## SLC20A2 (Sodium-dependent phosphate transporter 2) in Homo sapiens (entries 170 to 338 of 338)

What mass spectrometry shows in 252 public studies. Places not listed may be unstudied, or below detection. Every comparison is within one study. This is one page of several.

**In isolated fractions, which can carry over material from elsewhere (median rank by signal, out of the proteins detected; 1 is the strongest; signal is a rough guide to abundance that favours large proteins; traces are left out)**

  iPSC-derived astrocytes, extracellular vesicles | no. 430 of 2700 (1 study)
  HaCaT cells, cell surface | no. 280 of 1100 (1 study)
  SEM cells, cell surface | no. 440 of 2400 (1 study)
  TOM-1 cells, cell surface | no. 480 of 2300 (1 study)
  RS4;11 cells, cell surface | no. 630 of 2600 (1 study)
  SH-SY5Y cells, cell surface | no. 590 of 2300 (1 study)
  SUP-B15 cells, cell surface | no. 610 of 2300 (1 study)
  KOPN-8 cells, cell surface | no. 590 of 2100 (1 study)
  AMO-1 cells, cell surface | no. 790 of 2600 (1 study)
  virions (Zaire ebolavirus with Homo sapiens) | no. 990 of 3300 (1 study)
  NBL-S cells, plasma membrane | no. 1200 of 4800 (1 study)
  rhabdomyosarcoma cells, membranes | no. 1200 of 4500 (1 study)
  A549 cells, early endosomes (Homo sapiens with Influenza A virus) | no. 1800 of 7400 (1 study)

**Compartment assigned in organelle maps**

  Golgi apparatus, including endosome and lysosome (UniProt gives cell membrane and apical cell membrane) | MCF7 cells, NCI-H322 cells
  endoplasmic reticulum, including peroxisome (UniProt gives cell membrane and apical cell membrane) | HCC827 cells
  endoplasmic reticulum/sarcoplasmic reticulum (UniProt gives cell membrane and apical cell membrane) | iPSC-CMs

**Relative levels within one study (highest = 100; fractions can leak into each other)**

  upper aerodigestive tract cancer cell lines 100, esophagus cancer cell lines 74, ovary cancer cell lines 70, endometrium cancer cell lines 66, down to kidney cancer cell lines 27
  HCC1954 cells 100, HCC1937 cells 60, HCC1187 cells 54, BT-549 cells 50, down to HCC70 cells 29
  HCC1419 cells 100, HCC38 cells 75, SUM149PT cells 75, HCC1143 cells 67, down to MDA-MB-157 cells 33
  embryoid bodies 100, foreskin fibroblasts 68, embryonic stem cells 47
  TOM-1 cells cell surface 100, SEM cells cell surface 82, SUP-B15 cells cell surface 52, KOPN-8 cells cell surface 45, down to EBV B lymphoblastoid cells cell surface 15
  TALL-104 cells 100, P12-ICHIKAWA cells 82, COG-LL-317 cells 80, SUP-B15 cells 74, down to MN-60 cells 31
  SU.86.86 cells 100, TT cells 28, COR-L24 cells 26, KYSE-270 cells 22
  fractions of HEK293T cells: REEP5-positive ER membrane vesicles 100, microsomes 48, whole 18

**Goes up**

  EBV infection (2 days) vs uninfected, in primary B cells isolated from human peripheral blood and cultured: 1.7x (n=3)
  EBV infection (4 days) vs uninfected, in primary B cells isolated from human peripheral blood and cultured: 1.8x (n=3)
  hESC-macrophage engraftment vs no macrophages, day 14, in engineered cardiac microtissues from human embryonic stem cell-derived cardiomyocytes and fibroblasts: 1.5x (n=9)
  covalent PIN1 inhibitor CL41 vs DMSO, in cultured human cells: 1.4x (n=2)
  covalent PIN1 inhibitor CL71 vs DMSO, in cultured human cells: 1.3x (n=2)
  embryoid body differentiation vs undifferentiated stem cells, in embryoid bodies differentiated from human HS980 embryonic stem cells vs human HS980 embryonic stem cells: 2.1x (n=3)
  doxycycline-induced EWSR1-FLI1 knockdown vs untreated, in human EW-1 Ewing sarcoma cells with doxycycline-inducible EWSR1-FLI1 shRNA: 1.8x (n=3)
  10 µM DUBTAC A1 (48 h) vs DMSO, in human Huh7 cells: 1.6x (n=3)
  DMAG-17 (3 days) vs untreated, in proliferative early-passage human IMR90 lung fibroblasts: 2x (n=3)
  replicative senescence vs proliferative, in human IMR90 lung fibroblasts: 1.6x (n=4)
  ATG12 knockout vs wild type, in day-12 induced neurons derived from human H9 embryonic stem cells: 1.4x (n=3)
  iPSC-derived endothelial cells (day 21) vs undifferentiated iPSCs, in human iPSC-derived endothelial cells vs human induced pluripotent stem cells: 2.9x (n=3)
  day 17 of differentiation vs day 0, in human induced pluripotent stem cells differentiated into keratinocytes in culture: 2.5x (n=5)
  differentiation day 3 (72 h) vs proliferating myoblasts (day -1), in immortalized human KM155C25 skeletal muscle satellite cells: 1.5x (n=3)
  differentiation day 4 (96 h) vs proliferating myoblasts (day -1), in immortalized human KM155C25 skeletal muscle satellite cells: 1.8x (n=3)
  compound T (48 h) vs DMSO, in human LNCaP cells: 1.6x (n=3)
  long-term estrogen-deprived (LTED) cells in their own estrogen-free medium vs parental cells in normal medium, in human MCF7 breast cancer cells: 1.8x (n=3)
  doxycycline-induced EWSR1-FLI1 knockdown vs untreated, in human MHH-ES-1 Ewing sarcoma cells with doxycycline-inducible EWSR1-FLI1 shRNA: 1.9x (n=3)
  IGF1 supplementation vs none, day 3 of differentiation, in primary human myotubes differentiated in culture from skeletal muscle myoblasts in serum-free medium: 1.9x (n=4)
  IGF1 supplementation vs none, day 5 of differentiation, in primary human myotubes differentiated in culture from skeletal muscle myoblasts in serum-free medium: 1.9x (n=4)
  IGF1 supplementation vs none, day 9 of differentiation, in primary human myotubes differentiated in culture from skeletal muscle myoblasts in serum-free medium: 1.7x (n=4)
  radioresistant OE33R vs parental radiosensitive OE33P, in human OE33 oesophageal adenocarcinoma cells: 1.8x (n=4)
  RMC-7977 (168 h) vs DMSO, in human PANC-1 pancreatic cancer cells: 4.5x (n=3)
  500 nM brequinar (7 days) vs DMSO, in human PaTu-8902 pancreatic cancer cells: 1.7x (n=3)
  5 uM brequinar (7 days) vs DMSO, in human PaTu-8902 pancreatic cancer cells: 1.9x (n=3)
  compound T (48 h) vs DMSO, in human PC3 cells: 1.6x (n=3)
  doxycycline-induced EWSR1-FLI1 knockdown vs untreated, in human RD-ES Ewing sarcoma cells with doxycycline-inducible EWSR1-FLI1 shRNA: 1.6x (n=3)
  differentiation for 10 days vs undifferentiated, wild type, in human SH-SY5Y neuroblastoma cells: 1.7x (n=3)
  DOT1L inhibitor plus EZH2 inhibitor vs DMSO, in human SU-DHL-6 diffuse large B cell lymphoma cells: 1.5x (n=4)
  Pladienolide B (1.5 nM, 48 h) vs untreated, in human SW620 colorectal adenocarcinoma cells: 1.4x (n=3)
  semantic dementia vs non-demented controls, in laser-microdissected grey matter of temporal cortex from human post-mortem brain: 1.6x (n=22)
  2% DMSO vs N2B27 medium without DMSO, in human naive pluripotent stem cells differentiated in 2D culture toward trophectoderm: 1.5x
  temozolomide for 6 days vs untreated, in human U251 glioblastoma cells under continuous temozolomide treatment: 1.8x (n=5)
  temozolomide for 10 days vs untreated, in human U251 glioblastoma cells under continuous temozolomide treatment: 1.8x (n=5)
  aging vs control, in human WI-38 fibroblast cells: 2.6x

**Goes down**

  dBET6-resistant vs parental, in human A1847 ovarian cancer cells: quantified only in parental (n=4)
  adrenocortical tumour vs normal adrenal tissue, in adrenal gland tissue from children: 3.1x (n=32)
  HIV-1 and SARS-CoV-2 co-infection vs mock, in primary human brain astrocytes cultured from healthy cortical tissue: 1.3x (n=3)
  CHIR99021 plus IFN-gamma vs untreated, in concentrated conditioned medium of human bone marrow-derived multipotent stromal cells cultured in serum-free medium: 3.1x (n=4)
  CHIR99021 plus IFN-gamma vs IFN-gamma alone, in concentrated conditioned medium of human bone marrow-derived multipotent stromal cells cultured in serum-free medium: 3.7x (n=4)
  doxycycline-induced EWSR1-ERG knockdown vs untreated, in human CHLA-25 Ewing sarcoma cells with doxycycline-inducible EWSR1-ERG shRNA: 2.2x (n=3)
  cortical organoids (IDMA medium) vs undifferentiated iPSCs, in 10-week cortical organoids differentiated from human induced pluripotent stem cells vs human induced pluripotent stem cells (UCLiOO017-A-1 line): quantified only in iPSC (n=3)
  5 µM FRB44 vs untreated, in patient-derived GNS166 glioma stem cells cultured as adherent neural stem cell cultures: 1.6x (n=4)
  COX6B1 knockout vs wild type, in human HEK293 cells: quantified only in Wild type (n=3)
  chronic heat stress 39 °C for 1 day vs 37 °C, wild type, in human HEK293T cells: 1.7x (n=3)
  Ngn2-induced neurons (18 days) vs hiPSCs, in human hiPSC-derived Ngn2-induced neurons vs human hiPSCs: 2.1x (n=2)
  day 6 vs day 0 of neuronal differentiation, in H9 human embryonic stem cells differentiating into induced neurons by NGN2 induction: 1.3x (n=2)
  TNFα and IL-1β stimulation (14 days) vs unstimulated, in small extracellular vesicles from the supernatant of human iPSC-derived astrocytes: 3x (n=5)
  day 28 of neuronal differentiation vs undifferentiated iPSCs, in human KOLF2.1J iPSCs differentiated into neurons in culture: 1.8x (n=5)
  CDS2 knockout vs control sgRNA, in human K562 leukemia cells: 1.5x (n=4)
  LNCaP prostate cancer cells vs benign RWPE-1 cells, both in MEM, in human LNCaP prostate cancer cells vs human RWPE-1 benign prostate epithelial cells: quantified only in RWPE-1 MEM (n=3)
  large cell neuroendocrine carcinoma vs adenocarcinoma, in early-stage non-small cell lung cancer tumours: 1.4x (n=10)
  100 nM crenolanib vs DMSO control, in extracellular vesicles secreted by human MOLM-14 acute myeloid leukemia cells: 1.6x (n=3)
  10 nM crenolanib plus 50 nM HPI-1 vs DMSO control, in extracellular vesicles secreted by human MOLM-14 acute myeloid leukemia cells: 1.4x (n=3)
  hypoxia (1% O2, 24 h) vs normoxia (20% O2, 24 h), in primary proximal tubular epithelial cells cultured from human kidney: 1.4x (n=3)
  48 h after enzymatic dissociation vs undissociated monolayer, in human induced pluripotent stem cell-derived retinal pigment epithelium monolayers: 1.6x (n=3)
  CTCF degradation by IAA (48 h) vs untreated, in human SEM B-cell acute lymphoblastic leukemia cells carrying an auxin-inducible degron on CTCF: 1.4x (n=3)
  10 µM TCBPA vs DMSO (8 days), in in vitro differentiated human SGBS adipocytes: 1.6x (n=4)
  TBXT-inhibiting DARPin D4 vs control DARPin E3_5, both with non-targeting sgRNA, in human UM-Chor1 chordoma cells expressing Cas9: 2.1x (n=3)
  TBXT-inhibiting DARPin D4 vs control DARPin E3_5, both with IGFBP3 knockout, in human UM-Chor1 chordoma cells expressing Cas9: 2.3x (n=3)

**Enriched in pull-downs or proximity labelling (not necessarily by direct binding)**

  biotin vs no biotin in MyrPalm-BirA* cells, in streptavidin pull-downs from sucrose-gradient fractions of human cells expressing MyrPalm-BirA*: quantified only in MyrPalm plus biotin (n=3)
  MyrPalm-BirA* with biotin vs non-targeted BirA*, in streptavidin pull-downs from sucrose-gradient fractions of human cells expressing MyrPalm-BirA* vs streptavidin pull-downs from sucrose-gradient fractions of human cells expressing BirA*: quantified only in MyrPalm plus biotin (n=2)
  FLAG-ACAD11 pull-down vs empty vector control pull-down, in anti-FLAG pull-downs from human HEK293 cells: 8x (n=5)
  Kir2.1 wild-type BioID vs transmembrane control BioID, in BirA*-FLAG bait BioID streptavidin pull-downs from human Flp-In T-REx 293 cells: quantified only in Kir2.1 WT (n=3)
  Kir2.1 Δ314-315 mutant BioID vs transmembrane control BioID, in BirA*-FLAG bait BioID streptavidin pull-downs from human Flp-In T-REx 293 cells: quantified only in Kir2.1 mutant (n=3)
  TYK2-TurboID vs TurboID-GFP-NES, both with IFN-α2 for 20 min, in streptavidin pull-downs of biotinylated proteins from human MRC-5/hTERT lung fibroblasts expressing TurboID fusions: quantified only in TYK2 20 min (n=3)
  TYK2-TurboID vs TurboID-GFP-NES, both with IFN-α2 for 120 min, in streptavidin pull-downs of biotinylated proteins from human MRC-5/hTERT lung fibroblasts expressing TurboID fusions: quantified only in TYK2 120 min (n=3)
  endocytosed biotinylated capture vs control capture, hypoxia, in streptavidin pull-downs from patient-derived glioblastoma culture U3017MG: quantified only in Endocytosed hypoxia (n=3)
  endocytosed biotinylated capture vs control capture, normoxia, in streptavidin pull-downs from human U87MG glioma cells: quantified only in Endocytosed normoxia (n=3)
  endocytosed biotinylated capture vs control capture, hypoxia, in streptavidin pull-downs from human U87MG glioma cells: quantified only in Endocytosed hypoxia (n=3)

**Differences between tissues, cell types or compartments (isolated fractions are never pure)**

  membrane/organelle fraction vs cytosol, resting cells, in Homo sapiens CD4+ T cells: 2x higher (n=3)
  isolated cerebral vessels vs bulk cortical tissue, in cortical brain tissue of healthy adult humans: 8.9x higher (n=4)
  cultured fibroblasts vs cultured keratinocytes, in Homo sapiens: 3.9x lower (n=5)
  FOXJ1-positive vs FOXJ1-negative epithelium, in laser-microdissected epithelial cells from human fallopian tube lesions and high-grade serous carcinoma: 1.9x higher (n=25)
  foreskin fibroblasts vs HS980 embryonic stem cells, in Homo sapiens: 1.4x higher (n=3)
  microsomes vs cell lysate, in human HEK293T cells expressing cleavable epitope-tagged REEP5: 2.2x higher (n=3)
  fibroblast-like synoviocytes vs mesenchymal stromal cells, in Homo sapiens: 5.7x lower (n=5)

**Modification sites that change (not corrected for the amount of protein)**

  K262 ubiquitylation (GlyGly on lysine) (Q08357): atrial fibrillation vs sinus rhythm, in left atrial appendage tissue of patients undergoing cardiac valve surgery: 1.8x higher (n=3)
  S256 phosphorylation (Q08357): hypoxia and glucose deprivation vs normoxia and glucose-replete, in human 5637 bladder cancer cells: 1.8x higher (n=3)
  S256 phosphorylation (Q08357): CRP-XL (10 µg/ml, 5 min) vs resting, in washed blood platelets from healthy adult volunteers: 1.4x lower (n=5)
  S256 phosphorylation (Q08357): MRTX1257 (24 h) vs DMSO, in human NCI-H358 lung cancer cells: 1.5x higher (n=4)
  S256 phosphorylation (Q08357): 2 µM rosiglitazone vs solvent control, in differentiated human SGBS adipocytes at day 12: 2.4x lower (n=4)
  S256 phosphorylation (Q08357): differentiated adipocytes (solvent) vs preadipocytes, in differentiated human SGBS adipocytes at day 12 vs human SGBS preadipocytes: 3.9x higher (n=4)
  S256 phosphorylation (Q08357): LB-100 (4 µM, 12 h) vs untreated, in human SW-480 colorectal adenocarcinoma cells: 1.6x lower (n=4)
  S256 phosphorylation (Q08357): hypoxia and glucose deprivation vs normoxia and glucose-replete, in human T24 bladder cancer cells: 2.1x higher (n=3)
  S256 and/or S259 phosphorylation (Q08357): calcium ionophore-derived EVs (30 min) vs PBS, in human HMEC-1 microvascular endothelial cells: 1.9x higher (n=3)
  S256 and/or S259 phosphorylation (Q08357): long-term estrogen-deprived (LTED) vs parental, both serum-starved and unstimulated, in human MCF7 breast cancer cells: 6.1x higher (n=3)
  S256 and/or S259 phosphorylation (Q08357): okadaic acid vs untreated, in human retinal pigment epithelial cells: 1.4x lower (n=3)
  S259 phosphorylation (Q08357): hypoxia and glucose deprivation vs normoxia and glucose-replete, in human 5637 bladder cancer cells: 1.6x higher (n=3)
  S259 phosphorylation (Q08357): advanced heart failure vs non-failing control, in left ventricle myocardium of adult humans: 1.5x lower (n=8)
  S259 phosphorylation (Q08357): 2 µM rosiglitazone vs solvent control, in differentiated human SGBS adipocytes at day 12: 1.8x lower (n=4)
  S259 phosphorylation (Q08357): differentiated adipocytes (solvent) vs preadipocytes, in differentiated human SGBS adipocytes at day 12 vs human SGBS preadipocytes: 3.2x higher (n=4)
  S259 phosphorylation (Q08357): LB-100 (4 µM, 12 h) vs untreated, in human SW-480 colorectal adenocarcinoma cells: 1.5x lower (n=4)
  S259 phosphorylation (Q08357): MRTX1257 (72 h) vs DMSO, in human SW837 colorectal cancer cells: 2.3x higher (n=4)
  S261 phosphorylation (Q08357): MRTX1257 (24 h) vs DMSO, in human SW837 colorectal cancer cells: 1.5x higher (n=4)
  S261 phosphorylation (Q08357): MRTX1257 (72 h) vs DMSO, in human SW837 colorectal cancer cells: 2.2x higher (n=4)
  S268 phosphorylation (Q08357): 30 min anti-IgM stimulation vs unstimulated, both with DMSO solvent, in human BL-2 Burkitt lymphoma cells: 2.2x higher (n=2)
  S268 phosphorylation (Q08357): 10% serum (10 min) vs untreated, in human DLD-1 cells: 1.5x higher (n=4)
  S268 phosphorylation (Q08357): MRTX1257 (24 h) vs DMSO, in human NCI-H358 lung cancer cells: 1.7x lower (n=4)
  S268 phosphorylation (Q08357): lapatinib (24 h) vs DMSO, in human OE19 oesophageal adenocarcinoma cells: 2x lower (n=3)
  S268 phosphorylation (Q08357): vvDD-IL2 vaccinia virus infection vs mock, in human PANC-1 pancreatic carcinoma cells: 2.1x higher (n=4)
  S268 phosphorylation (Q08357): USP7 inhibitor (2 h) vs untreated, in human retinal pigment epithelial cells: 1.5x higher (n=3)
  S268 phosphorylation (Q08357): USP7 inhibitor (4 h) vs untreated, in human retinal pigment epithelial cells: 1.6x higher (n=2)
  S268 phosphorylation (Q08357): MRTX1257 (72 h) vs DMSO, in human SW837 colorectal cancer cells: 1.4x lower (n=4)
  S268 phosphorylation (Q08357): trametinib (1 µM, 2 h) vs DMSO, in human WM239a melanoma cells stably expressing BRAF V600E: 4.5x lower (n=4)
  S316 phosphorylation (Q08357): 10% serum (10 min) vs untreated, in human BT-474 cells: 1.5x lower (n=4)
  S316 phosphorylation (Q08357): 10% serum (10 min) vs untreated, in human HaCaT cells: 2.7x higher (n=4)
  S316 phosphorylation (Q08357): Salmonella infection (30 min) vs uninfected, in human HCT116 cells: 2.6x higher (n=3)
  S316 phosphorylation (Q08357): Salmonella infection (2 h) vs uninfected, in human HCT116 cells: 2.3x higher (n=3)
  S316 phosphorylation (Q08357): advanced heart failure vs non-failing control, in left ventricle myocardium of adult humans: 1.9x lower (n=8)
  S316 phosphorylation (Q08357): 10% serum (10 min) vs untreated, in human MIA PaCa-2 cells: 1.6x higher (n=4)
  S316 phosphorylation (Q08357): 10% serum (10 min) vs untreated, in human ML-1 cells: 1.8x higher (n=4)
  S316 phosphorylation (Q08357): cisplatin for 24 h vs untreated, V5-CT45 cells, in human OVCAR5 ovarian cancer cells: 2.9x lower (n=4)
  S316 phosphorylation (Q08357): hypertonic shock for 5 min vs untreated control, in human WTC11 induced pluripotent stem cells in pluripotency medium: 7.7x higher (n=4)
  S321 phosphorylation (Q08357): 10% serum (10 min) vs untreated, in human cardiac myocytes (HCM) in culture: 1.8x lower (n=4)
  S321 phosphorylation (Q08357): 10% serum (10 min) vs untreated, in human MIA PaCa-2 cells: 2.9x lower (n=4)
  S321 phosphorylation (Q08357): 10% serum (10 min) vs untreated, in human ML-1 cells: 7.3x lower (n=4)
  S321 phosphorylation (Q08357): cisplatin for 24 h vs untreated, V5 control cells, in human OVCAR5 ovarian cancer cells: 2x lower (n=4)
  S321 phosphorylation (Q08357): cisplatin for 24 h vs untreated, V5-CT45 cells, in human OVCAR5 ovarian cancer cells: 4.3x lower (n=4)
  S324 phosphorylation (Q08357): 10% serum (10 min) vs untreated, in human BT-474 cells: 5.1x higher (n=4)
  S324 phosphorylation (Q08357): 10% serum (10 min) vs untreated, in human cardiac myocytes (HCM) in culture: 2.4x higher (n=4)
  S324 phosphorylation (Q08357): 10% serum (10 min) vs untreated, in human DLD-1 cells: 8.7x higher (n=4)
  S324 phosphorylation (Q08357): 10% serum (10 min) vs untreated, in human HaCaT cells: 9.5x higher (n=4)
  S324 phosphorylation (Q08357): glucagon vs vehicle, in human hepatocellular carcinoma cells, phosphopeptide-enriched: 1.8x lower (n=4)
  S324 phosphorylation (Q08357): 10% serum (10 min) vs untreated, in human HepG2 cells: 6.4x higher (n=4)
  S324 phosphorylation (Q08357): 10% serum (10 min) vs untreated, in human MIA PaCa-2 cells: 2.4x higher (n=4)
  S324 phosphorylation (Q08357): 10% serum (10 min) vs untreated, in human ML-1 cells: 8.9x higher (n=4)
  S324 phosphorylation (Q08357): lapatinib (2 h) vs DMSO, in human OE19 oesophageal adenocarcinoma cells: 9.3x higher (n=3)
  S324 phosphorylation (Q08357): cisplatin for 24 h vs untreated, V5 control cells, in human OVCAR5 ovarian cancer cells: 2.9x higher (n=4)
  S324 phosphorylation (Q08357): trametinib (1 µM, 2 h) vs DMSO, in human WM239a melanoma cells stably expressing BRAF V600E: 8.3x lower (n=4)
  S351 phosphorylation (Q08357): cisplatin for 24 h vs untreated, V5-CT45 cells, in human OVCAR5 ovarian cancer cells: quantified only in CT45 untreated (n=4)
  S385 phosphorylation (Q08357): 10% serum (10 min) vs untreated, in human cardiac myocytes (HCM) in culture: 1.7x lower (n=4)
  S385 phosphorylation (Q08357): 10% serum (10 min) vs untreated, in human HepG2 cells: 2.1x higher (n=4)
  S385 phosphorylation (Q08357): additional 10% serum (10 min) vs untreated, in human SU-DHL-4 cells: 61x lower (n=4)
  S422 phosphorylation (Q08357): 10% serum (10 min) vs untreated, in human cardiac myocytes (HCM) in culture: 1.9x higher (n=4)
  S422 phosphorylation (Q08357): 10% serum (10 min) vs untreated, in human DLD-1 cells: 2x higher (n=4)
  S422 phosphorylation (Q08357): 10% serum (10 min) vs untreated, in human HaCaT cells: 5.5x higher (n=4)
  S422 phosphorylation (Q08357): 10% serum (10 min) vs untreated, in human HepG2 cells: 1.7x higher (n=4)
  S422 phosphorylation (Q08357): 10% serum (10 min) vs untreated, in human MIA PaCa-2 cells: 1.6x higher (n=4)
  S422 phosphorylation (Q08357): 10% serum (10 min) vs untreated, in human ML-1 cells: 2x higher (n=4)
  S422 phosphorylation (Q08357): vvDD-IL2 vaccinia virus infection vs mock, in human PANC-1 pancreatic carcinoma cells: 2x higher (n=4)
  S422 phosphorylation (Q08357): 4 days vs 0 min of differentiation, in human pluripotent stem cells differentiating into cerebral organoids: 1.4x higher (n=4)
  S422 phosphorylation (Q08357): lipid-tethered Siglec-9 glycopolypeptide vs vehicle, both with LPS for 5 min, in CMAS knockout THP-1 macrophages stimulated with LPS: 1.4x higher (n=3)
  S424 phosphorylation (Q08357): DYRK1B-SFB overexpression (doxycycline, 36 h) vs DYRK1B control line, in human RPE1 epithelial cells: 1.9x higher (n=2)
  Y423 phosphotyrosine (Q08357): ETC-159 (56 h) vs vehicle, in orthotopic xenograft tumours of human HPAF-II pancreatic cancer cells in NSG mice: 1.5x lower (n=5)